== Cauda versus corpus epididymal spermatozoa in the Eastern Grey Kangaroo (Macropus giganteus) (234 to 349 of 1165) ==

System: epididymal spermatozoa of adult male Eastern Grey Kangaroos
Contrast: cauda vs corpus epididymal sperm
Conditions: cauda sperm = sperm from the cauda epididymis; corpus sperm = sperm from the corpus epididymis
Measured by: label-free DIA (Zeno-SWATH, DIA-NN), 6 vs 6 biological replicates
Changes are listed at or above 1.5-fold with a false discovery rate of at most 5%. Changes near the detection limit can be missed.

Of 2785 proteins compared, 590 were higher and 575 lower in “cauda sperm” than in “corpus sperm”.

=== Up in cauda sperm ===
{"symbol": "HIBADH", "protein": "3-hydroxyisobutyrate dehydrogenase", "matched_species": "Phascolarctos cinereus", "factor": "2.2x", "consistent_replicates": "6/6"}
{"symbol": "TSSK1B", "protein": "non-specific serine/threonine protein kinase", "matched_species": "Vombatus ursinus", "factor": "2.2x", "consistent_replicates": "6/6"}
{"symbol": "DYNLT1", "protein": "Dynein light chain Tctex-type 1", "matched_species": "Phascolarctos cinereus", "factor": "2.2x", "consistent_replicates": "6/6"}
{"symbol": "RSPH9", "protein": "Radial spoke head protein 9 homolog", "matched_species": "Vombatus ursinus", "factor": "2.2x", "consistent_replicates": "6/6"}
{"symbol": "ECI1", "protein": "Enoyl-CoA delta isomerase 1, mitochondrial", "matched_species": "Vombatus ursinus", "factor": "2.2x", "consistent_replicates": "6/6"}
{"symbol": "RGS22", "protein": "Regulator of G-protein signaling 22 isoform X1", "matched_species": "Phascolarctos cinereus", "factor": "2.2x", "consistent_replicates": "6/6"}
{"symbol": "CYB5D1", "protein": "Cytochrome b5 domain-containing protein 1", "matched_species": "Vombatus ursinus", "factor": "2.2x", "consistent_replicates": "5/5"}
{"symbol": "LOC114043057", "protein": "m7GpppN-mRNA hydrolase NUDT17", "matched_species": "Vombatus ursinus", "factor": "2.2x", "consistent_replicates": "6/6"}
{"symbol": "CSNK2B", "protein": "Casein kinase II subunit beta", "matched_species": "Vombatus ursinus", "factor": "2.1x", "consistent_replicates": "6/6"}
{"symbol": "CMPK2", "protein": "UMP-CMP kinase 2, mitochondrial", "matched_species": "Vombatus ursinus", "factor": "2.1x", "consistent_replicates": "6/6"}
{"symbol": "NADSYN1", "protein": "Glutamine-dependent NAD(+) synthetase", "matched_species": "Vombatus ursinus", "factor": "2.1x", "consistent_replicates": "6/6"}
{"symbol": "DRC1", "protein": "Dynein regulatory complex protein 1", "matched_species": "Vombatus ursinus", "factor": "2.1x", "consistent_replicates": "5/5"}
{"symbol": "LOC110208551", "protein": "Sugar phosphate phosphatase", "matched_species": "Phascolarctos cinereus", "factor": "2.1x", "consistent_replicates": "6/6"}
{"symbol": "PTCHD3", "protein": "Patched domain-containing protein 3", "matched_species": "Phascolarctos cinereus", "factor": "2.1x", "consistent_replicates": "3/3"}
{"symbol": "C2orf69", "protein": "Chromosome 2 open reading frame 69", "matched_species": "Vombatus ursinus", "factor": "2.1x", "consistent_replicates": "3/3"}
{"symbol": "ACADVL", "protein": "Very long-chain specific acyl-CoA dehydrogenase, mitochondrial", "matched_species": "Vombatus ursinus", "factor": "2.1x", "consistent_replicates": "6/6"}
{"symbol": "LOC110219648", "protein": "Tubulin alpha chain", "matched_species": "Phascolarctos cinereus", "factor": "2.1x", "consistent_replicates": "6/6"}
{"symbol": "DBI", "protein": "Acyl-CoA-binding protein", "matched_species": "Vombatus ursinus", "factor": "2.1x", "consistent_replicates": "6/6"}
{"symbol": "LOC110193471", "protein": "Radial spoke head 10 homolog B2-like isoform X1", "matched_species": "Phascolarctos cinereus", "factor": "2.1x", "consistent_replicates": "5/5"}
{"symbol": "SLC25A31", "protein": "ADP/ATP translocase", "matched_species": "Phascolarctos cinereus", "factor": "2.1x", "consistent_replicates": "6/6"}
{"symbol": "LOC110200709", "protein": "Membrane-spanning 4-domains subfamily A member 14-like", "matched_species": "Phascolarctos cinereus", "factor": "2.1x", "consistent_replicates": "6/6"}
{"symbol": "ACO2", "protein": "Aconitate hydratase, mitochondrial", "matched_species": "Vombatus ursinus", "factor": "2.1x", "consistent_replicates": "6/6"}
{"symbol": "ACADSB", "protein": "Short/branched chain specific acyl-CoA dehydrogenase, mitochondrial", "matched_species": "Vombatus ursinus", "factor": "2.1x", "consistent_replicates": "6/6"}
{"symbol": "ALDH9A1", "protein": "4-trimethylaminobutyraldehyde dehydrogenase", "matched_species": "Phascolarctos cinereus", "factor": "2.1x", "consistent_replicates": "6/6"}
{"symbol": "IPO4", "protein": "Importin-4", "matched_species": "Phascolarctos cinereus", "factor": "2.1x", "consistent_replicates": "6/6"}
{"symbol": "PPP3R1", "protein": "Protein phosphatase 3 regulatory subunit B, alpha", "matched_species": "Vombatus ursinus", "factor": "2.1x", "consistent_replicates": "6/6"}
{"symbol": "ACADSB", "protein": "Short/branched chain specific acyl-CoA dehydrogenase, mitochondrial", "matched_species": "Phascolarctos cinereus", "factor": "2.1x", "consistent_replicates": "6/6"}
{"symbol": "RAB3D", "protein": "Ras-related protein Rab-3", "matched_species": "Vombatus ursinus", "factor": "2.1x", "consistent_replicates": "3/3"}
{"symbol": "ALDH6A1", "protein": "Methylmalonate-semialdehyde/malonate-semialdehyde dehydrogenase [acylating], mitochondrial", "matched_species": "Vombatus ursinus", "factor": "2.1x", "consistent_replicates": "5/6"}
{"symbol": "LYRM4", "protein": "LYR motif containing 4", "matched_species": "Vombatus ursinus", "factor": "2.1x", "consistent_replicates": "6/6"}
{"symbol": "WDR63", "protein": "WD repeat-containing protein 63 isoform X1", "matched_species": "Phascolarctos cinereus", "factor": "2.1x", "consistent_replicates": "6/6"}
{"symbol": "DLD", "protein": "Dihydrolipoyl dehydrogenase", "matched_species": "Phascolarctos cinereus", "factor": "2.1x", "consistent_replicates": "6/6"}
{"symbol": "KIAA1257", "protein": "Uncharacterized protein KIAA1257 homolog isoform X1", "matched_species": "Phascolarctos cinereus", "factor": "2.1x", "consistent_replicates": "3/3"}
{"symbol": "EPHX1", "protein": "Epoxide hydrolase", "matched_species": "Phascolarctos cinereus", "factor": "2.1x", "consistent_replicates": "6/6"}
{"symbol": "LOC114050174", "protein": "Epoxide hydrolase", "matched_species": "Vombatus ursinus", "factor": "2.1x", "consistent_replicates": "6/6"}
{"symbol": "LETM2", "protein": "LETM1 domain-containing protein LETM2, mitochondrial", "matched_species": "Phascolarctos cinereus", "factor": "2.1x", "consistent_replicates": "6/6"}
{"symbol": "TOE1", "protein": "Target of EGR1 protein 1", "matched_species": "Vombatus ursinus", "factor": "2.1x", "consistent_replicates": "6/6"}
{"symbol": "CAPN6", "protein": "Calpain 6", "matched_species": "Vombatus ursinus", "factor": "2.1x", "consistent_replicates": "6/6"}
{"symbol": "PACRG", "protein": "Parkin coregulated gene protein isoform X2", "matched_species": "Phascolarctos cinereus", "factor": "2.1x", "consistent_replicates": "6/6"}
{"symbol": "CFAP20", "protein": "Cilia and flagella associated protein 20", "matched_species": "Vombatus ursinus", "factor": "2.1x", "consistent_replicates": "6/6"}
{"symbol": "SPAG17", "protein": "Sperm-associated antigen 17 isoform X1", "matched_species": "Phascolarctos cinereus", "factor": "2.1x", "consistent_replicates": "5/5"}
{"symbol": "STK39", "protein": "non-specific serine/threonine protein kinase", "matched_species": "Vombatus ursinus", "factor": "2.1x", "consistent_replicates": "5/5"}
{"symbol": "THG1L", "protein": "tRNA(His) guanylyltransferase", "matched_species": "Vombatus ursinus", "factor": "2.1x", "consistent_replicates": "5/5"}
{"symbol": "NADSYN1", "protein": "Glutamine-dependent NAD(+) synthetase", "matched_species": "Phascolarctos cinereus", "factor": "2.1x", "consistent_replicates": "6/6"}
{"symbol": "LOC110223863", "protein": "aldehyde dehydrogenase (NAD(+))", "matched_species": "Phascolarctos cinereus", "factor": "2.1x", "consistent_replicates": "5/6"}
{"symbol": "ETFRF1", "protein": "Electron transfer flavoprotein regulatory factor 1", "matched_species": "Vombatus ursinus", "factor": "2x", "consistent_replicates": "6/6"}
{"symbol": "LOC114029414", "protein": "phosphopyruvate hydratase", "matched_species": "Vombatus ursinus", "factor": "2x", "consistent_replicates": "6/6"}
{"symbol": "PSMA8", "protein": "Proteasome subunit alpha type", "matched_species": "Phascolarctos cinereus", "factor": "2x", "consistent_replicates": "6/6"}
{"symbol": "DNAI1", "protein": "Dynein axonemal intermediate chain 1", "matched_species": "Phascolarctos cinereus", "factor": "2x", "consistent_replicates": "6/6"}
{"symbol": "CFAP263", "protein": "Cilia- and flagella-associated protein 263", "matched_species": "Vombatus ursinus", "factor": "2x", "consistent_replicates": "5/5"}
{"symbol": "ASPA", "protein": "Aspartoacylase", "matched_species": "Vombatus ursinus", "factor": "2x", "consistent_replicates": "6/6"}
{"symbol": "MAN2C1", "protein": "alpha-mannosidase", "matched_species": "Phascolarctos cinereus", "factor": "2x", "consistent_replicates": "6/6"}
{"symbol": "LOC114032246", "protein": "Proline dehydrogenase", "matched_species": "Vombatus ursinus", "factor": "2x", "consistent_replicates": "6/6"}
{"symbol": "HPCAL1", "protein": "Hippocalcin-like protein 1", "matched_species": "Vombatus ursinus", "factor": "2x", "consistent_replicates": "6/6"}
{"symbol": "CCDC42", "protein": "Coiled-coil domain-containing protein 42", "matched_species": "Phascolarctos cinereus", "factor": "2x", "consistent_replicates": "6/6"}
{"symbol": "DNAJB2", "protein": "DnaJ heat shock protein family (Hsp40) member B2", "matched_species": "Vombatus ursinus", "factor": "2x", "consistent_replicates": "3/3"}
{"symbol": "LOC114053410", "protein": "Mitochondrial nucleoid factor 1", "matched_species": "Vombatus ursinus", "factor": "2x", "consistent_replicates": "6/6"}
{"symbol": "AK7", "protein": "Adenylate kinase 7", "matched_species": "Vombatus ursinus", "factor": "2x", "consistent_replicates": "6/6"}

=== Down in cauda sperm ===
{"gene_name": "FXR1", "protein": "RNA-binding protein FXR1", "organism": "Vombatus ursinus", "factor": "2.3x", "consistent_replicates": "4/4"}
{"gene_name": "PSPH", "protein": "Phosphoserine phosphatase", "organism": "Phascolarctos cinereus", "factor": "2.3x", "consistent_replicates": "2/2"}
{"gene_name": "SDCBP", "protein": "Syntenin-1 isoform X1", "organism": "Phascolarctos cinereus", "factor": "2.3x", "consistent_replicates": "4/4"}
{"gene_name": "PROM1", "protein": "Prominin-1 isoform X1", "organism": "Phascolarctos cinereus", "factor": "2.3x", "consistent_replicates": "5/5"}
{"gene_name": "ERLIN2", "protein": "Erlin", "organism": "Vombatus ursinus", "factor": "2.3x", "consistent_replicates": "6/6"}
{"gene_name": "DPYSL2", "protein": "Dihydropyrimidinase-related protein 2", "organism": "Vombatus ursinus", "factor": "2.3x", "consistent_replicates": "6/6"}
{"gene_name": "CRELD2", "protein": "protein disulfide-isomerase", "organism": "Phascolarctos cinereus", "factor": "2.3x", "consistent_replicates": "5/5"}
{"gene_name": "RPN2", "protein": "Dolichyl-diphosphooligosaccharide--protein glycosyltransferase subunit 2", "organism": "Vombatus ursinus", "factor": "2.3x", "consistent_replicates": "6/6"}
{"gene_name": "PPM1G", "protein": "Protein phosphatase 1G", "organism": "Vombatus ursinus", "factor": "2.2x", "consistent_replicates": "4/4"}
{"gene_name": "PLD3", "protein": "5'-3' exonuclease PLD3", "organism": "Phascolarctos cinereus", "factor": "2.2x", "consistent_replicates": "4/4"}
{"gene_name": "METAP1", "protein": "Methionine aminopeptidase", "organism": "Vombatus ursinus", "factor": "2.2x", "consistent_replicates": "4/5"}
{"gene_name": "FARSB", "protein": "Phenylalanine--tRNA ligase beta subunit", "organism": "Phascolarctos cinereus", "factor": "2.2x", "consistent_replicates": "6/6"}
{"gene_name": "STT3B", "protein": "Dolichyl-diphosphooligosaccharide--protein glycosyltransferase subunit STT3B", "organism": "Phascolarctos cinereus", "factor": "2.2x", "consistent_replicates": "5/5"}
{"gene_name": "CALU", "protein": "Calumenin", "organism": "Phascolarctos cinereus", "factor": "2.2x", "consistent_replicates": "6/6"}
{"gene_name": "RPL35A", "protein": "Large ribosomal subunit protein eL33", "organism": "Phascolarctos cinereus", "factor": "2.2x", "consistent_replicates": "6/6"}
{"gene_name": "DCTN2", "protein": "Dynactin subunit 2", "organism": "Vombatus ursinus", "factor": "2.2x", "consistent_replicates": "6/6"}
{"gene_name": "U2AF2", "protein": "Splicing factor U2AF subunit", "organism": "Vombatus ursinus", "factor": "2.2x", "consistent_replicates": "5/5"}
{"gene_name": "PNP", "protein": "Purine nucleoside phosphorylase", "organism": "Phascolarctos cinereus", "factor": "2.2x", "consistent_replicates": "6/6"}
{"gene_name": "RPL10", "protein": "60S ribosomal protein L10", "organism": "Phascolarctos cinereus", "factor": "2.2x", "consistent_replicates": "6/6"}
{"gene_name": "GOLM2", "protein": "Protein GOLM2", "organism": "Vombatus ursinus", "factor": "2.2x", "consistent_replicates": "6/6"}
{"gene_name": "LOC110213584", "protein": "glutathione transferase", "organism": "Phascolarctos cinereus", "factor": "2.2x", "consistent_replicates": "6/6"}
{"gene_name": "GANAB", "protein": "Neutral alpha-glucosidase AB", "organism": "Phascolarctos cinereus", "factor": "2.2x", "consistent_replicates": "6/6"}
{"gene_name": "AP1S1", "protein": "AP complex subunit sigma", "organism": "Phascolarctos cinereus", "factor": "2.2x", "consistent_replicates": "5/5"}
{"gene_name": "COG4", "protein": "Conserved oligomeric Golgi complex subunit 4", "organism": "Phascolarctos cinereus", "factor": "2.2x", "consistent_replicates": "5/5"}
{"gene_name": "FIS1", "protein": "Mitochondrial fission 1 protein", "organism": "Vombatus ursinus", "factor": "2.2x", "consistent_replicates": "6/6"}
{"gene_name": "ANXA11", "protein": "Annexin", "organism": "Phascolarctos cinereus", "factor": "2.2x", "consistent_replicates": "6/6"}
{"gene_name": "RPL30", "protein": "Large ribosomal subunit protein eL30", "organism": "Phascolarctos cinereus", "factor": "2.1x", "consistent_replicates": "6/6"}
{"gene_name": "SRSF2", "protein": "Serine/arginine-rich splicing factor 2", "organism": "Phascolarctos cinereus", "factor": "2.1x", "consistent_replicates": "5/5"}
{"gene_name": "DPP4", "protein": "Dipeptidyl peptidase 4", "organism": "Vombatus ursinus", "factor": "2.1x", "consistent_replicates": "6/6"}
{"gene_name": "TMOD3", "protein": "Tropomodulin-3 isoform X1", "organism": "Phascolarctos cinereus", "factor": "2.1x", "consistent_replicates": "2/2"}
{"gene_name": "PFKL", "protein": "ATP-dependent 6-phosphofructokinase", "organism": "Phascolarctos cinereus", "factor": "2.1x", "consistent_replicates": "6/6"}
{"gene_name": "MYL12B", "protein": "Myosin regulatory light chain 12B", "organism": "Phascolarctos cinereus", "factor": "2.1x", "consistent_replicates": "6/6"}
{"gene_name": "DAD1", "protein": "Dolichyl-diphosphooligosaccharide--protein glycosyltransferase subunit DAD1", "organism": "Phascolarctos cinereus", "factor": "2.1x", "consistent_replicates": "6/6"}
{"gene_name": "FAM120A", "protein": "Family with sequence similarity 120 member A", "organism": "Vombatus ursinus", "factor": "2.1x", "consistent_replicates": "6/6"}
{"gene_name": "MYH11", "protein": "Myosin-11", "organism": "Vombatus ursinus", "factor": "2.1x", "consistent_replicates": "6/6"}
{"gene_name": "ANP32E", "protein": "Acidic leucine-rich nuclear phosphoprotein 32 family member", "organism": "Phascolarctos cinereus", "factor": "2.1x", "consistent_replicates": "6/6"}
{"gene_name": "RPL10A", "protein": "Ribosomal protein", "organism": "Vombatus ursinus", "factor": "2.1x", "consistent_replicates": "6/6"}
{"gene_name": "PSAP", "protein": "Prosaposin", "organism": "Vombatus ursinus", "factor": "2.1x", "consistent_replicates": "4/4"}
{"gene_name": "SPCS2", "protein": "Signal peptidase complex subunit 2", "organism": "Phascolarctos cinereus", "factor": "2.1x", "consistent_replicates": "6/6"}
{"gene_name": "AOX1", "protein": "aldehyde oxidase", "organism": "Phascolarctos cinereus", "factor": "2.1x", "consistent_replicates": "6/6"}
{"gene_name": "MYH9", "protein": "Myosin-10", "organism": "Vombatus ursinus", "factor": "2.1x", "consistent_replicates": "6/6"}
{"gene_name": "RRAGC", "protein": "Ras-related GTP-binding protein", "organism": "Vombatus ursinus", "factor": "2.1x", "consistent_replicates": "4/5"}
{"gene_name": "RPS25", "protein": "40S ribosomal protein S25", "organism": "Vombatus ursinus", "factor": "2.1x", "consistent_replicates": "6/6"}
{"gene_name": "ALCAM", "protein": "CD166 antigen", "organism": "Phascolarctos cinereus", "factor": "2.1x", "consistent_replicates": "6/6"}
{"gene_name": "RPL31", "protein": "Large ribosomal subunit protein eL31", "organism": "Phascolarctos cinereus", "factor": "2.1x", "consistent_replicates": "6/6"}
{"gene_name": "SLC35B2", "protein": "Adenosine 3'-phospho 5'-phosphosulfate transporter 1", "organism": "Vombatus ursinus", "factor": "2.1x", "consistent_replicates": "6/6"}
{"gene_name": "RPL4", "protein": "Large ribosomal subunit protein uL4", "organism": "Vombatus ursinus", "factor": "2.1x", "consistent_replicates": "6/6"}
{"gene_name": "SAAL1", "protein": "Protein SAAL1", "organism": "Phascolarctos cinereus", "factor": "2.1x", "consistent_replicates": "4/4"}
{"gene_name": "SFPQ", "protein": "Splicing factor proline and glutamine rich", "organism": "Vombatus ursinus", "factor": "2.1x", "consistent_replicates": "6/6"}
{"gene_name": "AASS", "protein": "Alpha-aminoadipic semialdehyde synthase, mitochondrial", "organism": "Vombatus ursinus", "factor": "2x", "consistent_replicates": "6/6"}
{"gene_name": "GOPC", "protein": "Golgi-associated PDZ and coiled-coil motif-containing protein", "organism": "Vombatus ursinus", "factor": "2x", "consistent_replicates": "6/6"}
{"gene_name": "PDCD6", "protein": "Programmed cell death protein 6", "organism": "Vombatus ursinus", "factor": "2x", "consistent_replicates": "6/6"}
{"gene_name": "LOC110194031", "protein": "Tubulin alpha chain", "organism": "Phascolarctos cinereus", "factor": "2x", "consistent_replicates": "6/6"}
{"gene_name": "LOC110202688", "protein": "Melanoma-associated antigen F1-like", "organism": "Phascolarctos cinereus", "factor": "2x", "consistent_replicates": "6/6"}
{"gene_name": "EIF2B2", "protein": "Translation initiation factor eIF2B subunit beta", "organism": "Vombatus ursinus", "factor": "2x", "consistent_replicates": "2/2"}
{"gene_name": "LRRC47", "protein": "B3/B4 tRNA-binding domain-containing protein", "organism": "Vombatus ursinus", "factor": "2x", "consistent_replicates": "5/5"}
{"gene_name": "EIF4G2", "protein": "Eukaryotic translation initiation factor 4 gamma 2", "organism": "Vombatus ursinus", "factor": "2x", "consistent_replicates": "2/2"}
{"gene_name": "LOC110210450", "protein": "Carboxylic ester hydrolase", "organism": "Phascolarctos cinereus", "factor": "2x", "consistent_replicates": "6/6"}